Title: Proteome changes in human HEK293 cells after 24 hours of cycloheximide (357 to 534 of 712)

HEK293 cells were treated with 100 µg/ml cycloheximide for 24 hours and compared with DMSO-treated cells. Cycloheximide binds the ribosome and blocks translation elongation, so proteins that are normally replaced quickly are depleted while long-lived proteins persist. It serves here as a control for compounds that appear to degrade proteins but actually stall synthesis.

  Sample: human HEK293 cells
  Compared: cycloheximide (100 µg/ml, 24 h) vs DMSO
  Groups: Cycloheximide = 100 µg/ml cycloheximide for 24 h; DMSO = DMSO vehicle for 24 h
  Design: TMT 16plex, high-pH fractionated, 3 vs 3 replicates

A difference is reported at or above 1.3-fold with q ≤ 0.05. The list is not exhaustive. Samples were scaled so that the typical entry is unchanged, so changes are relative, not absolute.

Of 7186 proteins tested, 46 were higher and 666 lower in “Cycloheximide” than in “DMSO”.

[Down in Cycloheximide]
  VANGL1, Vang-like protein 1 [Q8TAA9] [1.6×, 3/3 agree, q=0.0002]
  ZBTB33, Transcriptional regulator Kaiso [Q86T24] [1.6×, 3/3 agree, q=2e-05]
  FDX1, Adrenodoxin, mitochondrial [P10109] [1.6×, 3/3 agree, q=0.0003]
  PIK3R3, Phosphatidylinositol 3-kinase regulatory subunit gamma [Q92569] [1.6×, 3/3 agree, q=9e-05]
  CEP76, Centrosomal protein of 76 kDa [Q8TAP6] [1.6×, 3/3 agree, q=0.0001]
  PIAS4, E3 SUMO-protein ligase PIAS4 [Q8N2W9] [1.6×, 3/3 agree, q=0.0001]
  WDTC1, WD and tetratricopeptide repeats protein 1 [Q8N5D0] [1.6×, 3/3 agree, q=5e-05]
  SCD5, Stearoyl-CoA desaturase 5 [Q86SK9] [1.6×, 3/3 agree, q=0.0003]
  FZD7, Frizzled-7 [O75084] [1.6×, 3/3 agree, q=0.004]
  KDM3B, Lysine-specific demethylase 3B [Q7LBC6] [1.6×, 3/3 agree, q=2e-05]
  ARL5B, ADP-ribosylation factor-like protein 5B [Q96KC2] [1.6×, 3/3 agree, q=0.0001]
  PANK3, Pantothenate kinase 3 [Q9H999] [1.6×, 3/3 agree, q=3e-05]
  KDM4A, Lysine-specific demethylase 4A [O75164] [1.6×, 3/3 agree, q=0.0004]
  HTRA1, Serine protease HTRA1 [Q92743] [1.6×, 3/3 agree, q=0.01]
  PHF8, Histone lysine demethylase PHF8 [Q9UPP1] [1.6×, 3/3 agree, q=2e-05]
  CD63, CD63 antigen [P08962] [1.6×, 3/3 agree, q=5e-05]
  ATRAID, All-trans retinoic acid-induced differentiation factor [Q6UW56] [1.6×, 3/3 agree, q=7e-05]
  DNA2, DNA replication ATP-dependent helicase/nuclease DNA2 [P51530] [1.6×, 3/3 agree, q=9e-05]
  MMP15, Matrix metalloproteinase-15 [P51511] [1.6×, 3/3 agree, q=0.0005]
  MTCL2, Microtubule cross-linking factor 2 [O94964] [1.6×, 3/3 agree, q=0.0004]
  CSNK1D, Casein kinase I isoform delta [P48730] [1.6×, 3/3 agree, q=4e-05]
  EIF1, Eukaryotic translation initiation factor 1 [P41567] [1.6×, 3/3 agree, q=0.0001]
  PCDH7, Protocadherin-7 [O60245] [1.5×, 3/3 agree, q=0.0004]
  INCENP, Inner centromere protein [Q9NQS7] [1.5×, 3/3 agree, q=0.001]
  OCIAD1, OCIA domain-containing protein 1 [Q9NX40] [1.5×, 3/3 agree, q=4e-05]
  CCNA2, Cyclin-A2 [P20248] [1.5×, 3/3 agree, q=0.0003]
  DNAJC12, DnaJ homolog subfamily C member 12 [Q9UKB3] [1.5×, 3/3 agree, q=0.0001]
  TAF1B, TATA box-binding protein-associated factor RNA polymerase I subunit B [Q53T94] [1.5×, 3/3 agree, q=0.002]
  BIRC5, Baculoviral IAP repeat-containing protein 5 [O15392] [1.5×, 3/3 agree, q=0.001]
  ARMCX3, Armadillo repeat-containing X-linked protein 3 [Q9UH62] [1.5×, 3/3 agree, q=4e-05]
  CCDC138, Coiled-coil domain-containing protein 138 [Q96M89] [1.5×, 3/3 agree, q=7e-05]
  GATA6, Transcription factor GATA-6 [Q92908] [1.5×, 3/3 agree, q=0.002]
  UBE2E1, Ubiquitin-conjugating enzyme E2 E1 [P51965] [1.5×, 3/3 agree, q=0.0004]
  ZNF460, Zinc finger protein 460 [Q14592] [1.5×, 3/3 agree, q=0.0001]
  CCDC102A, Coiled-coil domain-containing protein 102A [Q96A19] [1.5×, 3/3 agree, q=0.0005]
  CDK5RAP2, CDK5 regulatory subunit-associated protein 2 [Q96SN8] [1.5×, 3/3 agree, q=0.0001]
  TELO2, Telomere length regulation protein TEL2 homolog [Q9Y4R8] [1.5×, 3/3 agree, q=4e-05]
  TSEN34, tRNA-splicing endonuclease subunit Sen34 [Q9BSV6] [1.5×, 3/3 agree, q=6e-05]
  ANKRD46, Ankyrin repeat domain-containing protein 46 [Q86W74] [1.5×, 3/3 agree, q=0.003]
  CASP2, Caspase-2 [P42575] [1.5×, 3/3 agree, q=0.0003]
  TERF1, Telomeric repeat-binding factor 1 [P54274] [1.5×, 3/3 agree, q=9e-05]
  C5orf22, UPF0489 protein C5orf22 [Q49AR2] [1.5×, 3/3 agree, q=0.001]
  CDK6, Cyclin-dependent kinase 6 [Q00534] [1.5×, 3/3 agree, q=0.0001]
  CDCA3, Cell division cycle-associated protein 3 [Q99618] [1.5×, 3/3 agree, q=0.001]
  CDCA8, Borealin [Q53HL2] [1.5×, 3/3 agree, q=0.0002]
  NDC80, Kinetochore protein NDC80 homolog [O14777] [1.5×, 3/3 agree, q=2e-05]
  CTNNAL1, Alpha-catulin [Q9UBT7] [1.5×, 3/3 agree, q=8e-05]
  DHPS, Deoxyhypusine synthase [P49366] [1.5×, 3/3 agree, q=6e-05]
  FAM111B, Serine protease FAM111B [Q6SJ93] [1.5×, 3/3 agree, q=7e-05]
  PCSK6, Proprotein convertase subtilisin/kexin type 6 [P29122] [1.5×, 3/3 agree, q=0.001]
  MED12, Mediator of RNA polymerase II transcription subunit 12 [Q93074] [1.5×, 3/3 agree, q=2e-05]
  ECT2, Protein ECT2 [Q9H8V3] [1.5×, 3/3 agree, q=0.0001]
  FBXO22, F-box only protein 22 [Q8NEZ5] [1.5×, 3/3 agree, q=5e-05]
  TTC38, Tetratricopeptide repeat protein 38 [Q5R3I4] [1.5×, 3/3 agree, q=0.0006]
  ARV1, Protein ARV1 [Q9H2C2] [1.5×, 3/3 agree, q=0.0003]
  RPUSD4, Pseudouridylate synthase RPUSD4, mitochondrial [Q96CM3] [1.5×, 3/3 agree, q=0.0004]
  HLTF, Helicase-like transcription factor [Q14527] [1.5×, 3/3 agree, q=3e-05]
  SKA2, Spindle and kinetochore-associated protein 2 [Q8WVK7] [1.5×, 3/3 agree, q=0.001]
  SDF4, 45 kDa calcium-binding protein [Q9BRK5] [1.5×, 3/3 agree, q=0.004]
  MAD2L2, Mitotic spindle assembly checkpoint protein MAD2B [Q9UI95] [1.5×, 3/3 agree, q=0.0006]
  NSD2, Histone-lysine N-methyltransferase NSD2 [O96028] [1.5×, 3/3 agree, q=0.0002]
  SPDL1, Protein Spindly [Q96EA4] [1.5×, 3/3 agree, q=0.0001]
  PTDSS1, Phosphatidylserine synthase 1 [P48651] [1.5×, 3/3 agree, q=0.001]
  SERINC1, Serine incorporator 1 [Q9NRX5] [1.5×, 3/3 agree, q=5e-05]
  NYNRIN, Protein NYNRIN [Q9P2P1] [1.5×, 3/3 agree, q=0.001]
  TRIM26, Tripartite motif-containing protein 26 [Q12899] [1.5×, 3/3 agree, q=0.0002]
  PRC1, Protein regulator of cytokinesis 1 [O43663] [1.5×, 3/3 agree, q=0.001]
  ANKRD52, Serine/threonine-protein phosphatase 6 regulatory ankyrin repeat subunit C [Q8NB46] [1.5×, 3/3 agree, q=5e-05]
  PCGF1, Polycomb group RING finger protein 1 [Q9BSM1] [1.5×, 3/3 agree, q=0.0001]
  CFAP298, Cilia- and flagella-associated protein 298 [P57076] [1.5×, 3/3 agree, q=3e-05]
  HSPB1, Heat shock protein beta-1 [P04792] [1.5×, 3/3 agree, q=0.03]
  SIMC1, SUMO-interacting motif-containing protein 1 [Q8NDZ2] [1.5×, 3/3 agree, q=0.0002]
  FDFT1, Squalene synthase [P37268] [1.5×, 3/3 agree, q=4e-05]
  MAPK14, Mitogen-activated protein kinase 14 [Q16539] [1.5×, 3/3 agree, q=0.0002]
  COL14A1, Collagen alpha-1(XIV) chain [Q05707] [1.5×, 3/3 agree, q=0.01]
  TTC8, Tetratricopeptide repeat protein 8 [Q8TAM2] [1.5×, 3/3 agree, q=0.0001]
  MPV17L2, Mpv17-like protein 2 [Q567V2] [1.5×, 3/3 agree, q=0.0001]
  CEBPG, CCAAT/enhancer-binding protein gamma [P53567] [1.5×, 3/3 agree, q=0.0002]
  PRNP, Major prion protein [P04156] [1.5×, 3/3 agree, q=0.008]
  GABARAPL2, Gamma-aminobutyric acid receptor-associated protein-like 2 [P60520] [1.5×, 3/3 agree, q=0.0008]
  MPZL1, Myelin protein zero-like protein 1 [O95297] [1.5×, 3/3 agree, q=0.0006]
  UBR3, E3 ubiquitin-protein ligase UBR3 [Q6ZT12] [1.5×, 3/3 agree, q=0.0002]
  TMEM126B, Complex I assembly factor TMEM126B, mitochondrial [Q8IUX1] [1.5×, 3/3 agree, q=0.0008]
  TRIM37, E3 ubiquitin-protein ligase TRIM37 [O94972] [1.5×, 3/3 agree, q=0.0009]
  GTF2B, Transcription initiation factor IIB [Q00403] [1.5×, 3/3 agree, q=3e-05]
  NUF2, Kinetochore protein Nuf2 [Q9BZD4] [1.5×, 3/3 agree, q=3e-05]
  TUFT1, Tuftelin [Q9NNX1] [1.5×, 3/3 agree, q=0.001]
  CENPU, Centromere protein U [Q71F23] [1.5×, 3/3 agree, q=0.0004]
  PAM, Peptidyl-glycine alpha-amidating monooxygenase [P19021] [1.5×, 3/3 agree, q=8e-05]
  LONRF2, LON peptidase N-terminal domain and RING finger protein 2 [Q1L5Z9] [1.5×, 3/3 agree, q=0.0004]
  CENPK, Centromere protein K [Q9BS16] [1.5×, 3/3 agree, q=0.001]
  TMF1, TATA element modulatory factor [P82094] [1.5×, 3/3 agree, q=3e-05]
  ATP6V0C, V-type proton ATPase 16 kDa proteolipid subunit c [P27449] [1.5×, 3/3 agree, q=0.0004]
  FPGS, Folylpolyglutamate synthase, mitochondrial [Q05932] [1.5×, 3/3 agree, q=0.0001]
  ATAD5, ATPase family AAA domain-containing protein 5 [Q96QE3] [1.5×, 3/3 agree, q=3e-05]
  PPIL2, RING-type E3 ubiquitin-protein ligase PPIL2 [Q13356] [1.5×, 3/3 agree, q=3e-05]
  SKA1, SKA complex subunit 1 [Q96BD8] [1.5×, 3/3 agree, q=0.0001]
  TMA7, Translation machinery-associated protein 7 [Q9Y2S6] [1.5×, 3/3 agree, q=0.01]
  CEP55, Centrosomal protein of 55 kDa [Q53EZ4] [1.5×, 3/3 agree, q=3e-05]
  KIF20A, Kinesin-like protein KIF20A [O95235] [1.5×, 3/3 agree, q=5e-05]
  DHCR24, Delta(24)-sterol reductase [Q15392] [1.5×, 3/3 agree, q=0.002]
  KIF20B, Kinesin-like protein KIF20B [Q96Q89] [1.5×, 3/3 agree, q=8e-05]
  TGOLN2, Trans-Golgi network integral membrane protein 2 [O43493] [1.5×, 3/3 agree, q=0.0003]
  MGRN1, E3 ubiquitin-protein ligase MGRN1 [O60291] [1.5×, 3/3 agree, q=0.0002]
  GSE1, Genetic suppressor element 1 [Q14687] [1.5×, 3/3 agree, q=0.0002]
  CHST14, Carbohydrate sulfotransferase 14 [Q8NCH0] [1.5×, 3/3 agree, q=0.0007]
  WRAP73, WD repeat-containing protein WRAP73 [Q9P2S5] [1.5×, 3/3 agree, q=0.0005]
  WDR87, WD repeat-containing protein 87 [Q6ZQQ6] [1.5×, 3/3 agree, q=0.02]
  COL6A1, Collagen alpha-1(VI) chain [P12109] [1.5×, 3/3 agree, q=0.01]
  RNF167, E3 ubiquitin-protein ligase RNF167 [Q9H6Y7] [1.5×, 3/3 agree, q=0.0001]
  IMPA2/MOS, Inositol monophosphatase 2 [O14732] [1.5×, 3/3 agree, q=0.0002]
  STON1, Stonin-1 [Q9Y6Q2] [1.5×, 3/3 agree, q=0.003]
  BRCA1, Breast cancer type 1 susceptibility protein [P38398] [1.5×, 3/3 agree, q=5e-05]
  RADX, RPA-related protein RADX [Q6NSI4] [1.5×, 3/3 agree, q=0.003]
  SPC25, Kinetochore protein Spc25 [Q9HBM1] [1.5×, 3/3 agree, q=0.0003]
  RNASEH1, Ribonuclease H1 [O60930] [1.5×, 3/3 agree, q=0.0004]
  DLGAP5, Disks large-associated protein 5 [Q15398] [1.5×, 3/3 agree, q=0.0004]
  LAMA4, Laminin subunit alpha-4 [Q16363] [1.5×, 3/3 agree, q=0.0002]
  MAN1A1, Mannosyl-oligosaccharide 1,2-alpha-mannosidase IA [P33908] [1.5×, 3/3 agree, q=0.0006]
  CYP51A1, Lanosterol 14-alpha demethylase [Q16850] [1.5×, 3/3 agree, q=0.001]
  C19orf53, Leydig cell tumor 10 kDa protein homolog [Q9UNZ5] [1.5×, 3/3 agree, q=0.0002]
  DSC2, Desmocollin-2 [Q02487] [1.5×, 3/3 agree, q=0.0001]
  SPPL2B, Signal peptide peptidase-like 2B [Q8TCT7] [1.5×, 3/3 agree, q=0.0003]
  SEC62, Translocation protein SEC62 [Q99442] [1.5×, 3/3 agree, q=4e-05]
  RB1, Retinoblastoma-associated protein [P06400] [1.5×, 3/3 agree, q=4e-05]
  PNKD, Probable thioesterase PNKD [Q8N490] [1.5×, 3/3 agree, q=0.003]
  USP1, Ubiquitin carboxyl-terminal hydrolase 1 [O94782] [1.5×, 3/3 agree, q=0.008]
  DNASE2, Deoxyribonuclease-2-alpha [O00115] [1.4×, 3/3 agree, q=0.0002]
  TULP3/TUB/TULP1, Tubby-related protein 3 [O75386] [1.4×, 3/3 agree, q=0.001]
  MSMO1, Methylsterol monooxygenase 1 [Q15800] [1.4×, 3/3 agree, q=0.0002]
  NCOA1, Nuclear receptor coactivator 1 [Q15788] [1.4×, 3/3 agree, q=0.003]
  POC5, Centrosomal protein POC5 [Q8NA72] [1.4×, 3/3 agree, q=0.0004]
  FRMD6, FERM domain-containing protein 6 [Q96NE9] [1.4×, 3/3 agree, q=0.0002]
  C18orf32, UPF0729 protein C18orf32 [Q8TCD1] [1.4×, 3/3 agree, q=0.001]
  NOB1, RNA-binding protein NOB1 [Q9ULX3] [1.4×, 3/3 agree, q=0.0004]
  STEEP1, STING ER exit protein [Q9H5V9] [1.4×, 3/3 agree, q=7e-05]
  CETN2, Centrin-2 [P41208] [1.4×, 3/3 agree, q=0.0001]
  TTC4, Tetratricopeptide repeat protein 4 [O95801] [1.4×, 3/3 agree, q=4e-05]
  CKAP2L, Cytoskeleton-associated protein 2-like [Q8IYA6] [1.4×, 3/3 agree, q=0.0004]
  HOXD11, Homeobox protein Hox-D11 [P31277] [1.4×, 3/3 agree, q=0.01]
  RRP36, Ribosomal RNA processing protein 36 homolog [Q96EU6] [1.4×, 3/3 agree, q=0.0005]
  CHD8, Chromodomain-helicase-DNA-binding protein 8 [Q9HCK8] [1.4×, 3/3 agree, q=4e-05]
  LCA5, Lebercilin [Q86VQ0] [1.4×, 3/3 agree, q=0.0008]
  KCT2, Keratinocyte-associated transmembrane protein 2 [Q8NC54] [1.4×, 3/3 agree, q=0.0006]
  LAMB1, Laminin subunit beta-1 [P07942] [1.4×, 3/3 agree, q=0.0009]
  PTGFRN, Prostaglandin F2 receptor negative regulator [Q9P2B2] [1.4×, 3/3 agree, q=9e-05]
  IRF2BP2, Interferon regulatory factor 2-binding protein 2 [Q7Z5L9] [1.4×, 3/3 agree, q=0.0002]
  GSTA4, Glutathione S-transferase A4 [O15217] [1.4×, 3/3 agree, q=0.0003]
  NARF, Nuclear prelamin A recognition factor [Q9UHQ1] [1.4×, 3/3 agree, q=0.0002]
  HDAC2, Histone deacetylase 2 [Q92769] [1.4×, 3/3 agree, q=0.0004]
  SOX4/SOX12, Transcription factor SOX-4 [Q06945] [1.4×, 3/3 agree, q=0.0002]
  OFD1, Centriole and centriolar satellite protein OFD1 [O75665] [1.4×, 3/3 agree, q=0.0001]
  TMEM9, Proton-transporting V-type ATPase complex assembly regulator TMEM9 [Q9P0T7] [1.4×, 3/3 agree, q=0.006]
  ZNF780A, Zinc finger protein 780A [O75290] [1.4×, 3/3 agree, q=0.003]
  ESS2, Splicing factor ESS-2 homolog [Q96DF8] [1.4×, 3/3 agree, q=8e-05]
  CCNC, Cyclin-C [P24863] [1.4×, 3/3 agree, q=0.0004]
  SYNM, Synemin [O15061] [1.4×, 3/3 agree, q=0.006]
  TOMM5, Mitochondrial import receptor subunit TOM5 homolog [Q8N4H5] [1.4×, 3/3 agree, q=0.01]
  PIBF1, Progesterone-induced-blocking factor 1 [Q8WXW3] [1.4×, 3/3 agree, q=0.0004]
  FKRP, Ribitol 5-phosphate transferase FKRP [Q9H9S5] [1.4×, 3/3 agree, q=0.009]
  HOXB9, Homeobox protein Hox-B9 [P17482] [1.4×, 3/3 agree, q=0.01]
  ANKRD40, Ankyrin repeat domain-containing protein 40 [Q6AI12] [1.4×, 3/3 agree, q=0.004]
  PDCL, Phosducin-like protein [Q13371] [1.4×, 3/3 agree, q=5e-05]
  UCK2, Uridine-cytidine kinase 2 [Q9BZX2] [1.4×, 3/3 agree, q=0.0002]
  C1orf198, Uncharacterized protein C1orf198 [Q9H425] [1.4×, 3/3 agree, q=0.0001]
  USP11, Ubiquitin carboxyl-terminal hydrolase 11 [P51784] [1.4×, 3/3 agree, q=0.0002]
  MT1X/MT2A/MT1G, Metallothionein-1X [P80297] [1.4×, 3/3 agree, q=0.05]
  STOM, Stomatin [P27105] [1.4×, 3/3 agree, q=0.0007]
  E2F4, Transcription factor E2F4 [Q16254] [1.4×, 3/3 agree, q=0.0003]
  STK17B, Serine/threonine-protein kinase 17B [O94768] [1.4×, 3/3 agree, q=0.004]
  PRR3, Proline-rich protein 3 [P79522] [1.4×, 3/3 agree, q=0.03]
  LGALS3BP, Galectin-3-binding protein [Q08380] [1.4×, 3/3 agree, q=0.009]
  TOPORS, E3 ubiquitin-protein ligase Topors [Q9NS56] [1.4×, 3/3 agree, q=0.002]
  LRPAP1, Alpha-2-macroglobulin receptor-associated protein [P30533] [1.4×, 3/3 agree, q=0.0002]
  TGIF1, Homeobox protein TGIF1 [Q15583] [1.4×, 3/3 agree, q=0.001]
  ATF2/ATF7, Cyclic AMP-dependent transcription factor ATF-2 [P15336] [1.4×, 3/3 agree, q=0.0002]
  CENPE, Centromere-associated protein E [Q02224] [1.4×, 3/3 agree, q=0.001]
  LGMN, Legumain [Q99538] [1.4×, 3/3 agree, q=0.002]